Poli (DNA polymerase iota) in Mus musculus [Q6R3M4]

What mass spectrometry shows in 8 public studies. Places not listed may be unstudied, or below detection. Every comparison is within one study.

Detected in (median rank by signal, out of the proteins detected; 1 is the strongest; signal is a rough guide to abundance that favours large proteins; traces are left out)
MII oocytes	no. 2900 of 5200 (2 studies, 2900 to 3000)
full-grown oocytes	no. 2700 of 4200 (1 study)
late 1-cell embryo	no. 3500 of 5200 (2 studies, 3400 to 3600)
round spermatids	no. 4500 of 7000 (1 study)
IMG microglial cells	no. 5300 of 8100 (1 study)

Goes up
splenic CD23+ B cells from mice, purified and stimulated in vitro | TLR9 ligand added vs none, in wild-type B cells stimulated with anti-IgM and anti-CD40 | 1.3x (n=4)
sorted male germ cells from mouse testis | round spermatids vs late diplotene spermatocytes | 5.2x (n=3)

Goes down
cytoplasmic fraction of bone marrow cells from INR leukemic mice co-cultured with bone marrow endothelial cells | Compound 27 Elovl1 inhibitor (5 days) vs vehicle | 1.6x (n=3)
mouse Hepa1-6 hepatoma cells | 6-AN/Cys@ZIF-8 (24 h) vs untreated | 2.4x (n=4)
oocyte-like cells (mini-oocytes) induced in culture from mouse embryonic stem cells vs fully grown oocytes collected from ovaries of mice | 8F mini-oocytes (day 21) vs in vivo fully grown oocytes | quantified only in In vivo oocytes (n=3)
sorted male germ cells from mouse testis | early diplotene vs late pachytene spermatocytes | 5.3x (n=3)